Title: LPS 20:3

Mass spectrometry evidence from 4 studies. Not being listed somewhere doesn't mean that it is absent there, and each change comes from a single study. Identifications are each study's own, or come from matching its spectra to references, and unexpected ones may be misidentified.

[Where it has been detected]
- hippocampus (Homo sapiens); 1 study
- small intestine (Mus musculus); 1 study
- cerebral cortex (Mus musculus); 1 study
- liver (Mus musculus); 1 study

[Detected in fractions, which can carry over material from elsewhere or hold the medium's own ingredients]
- corpus luteum, lipid droplets (Bos taurus); 1 study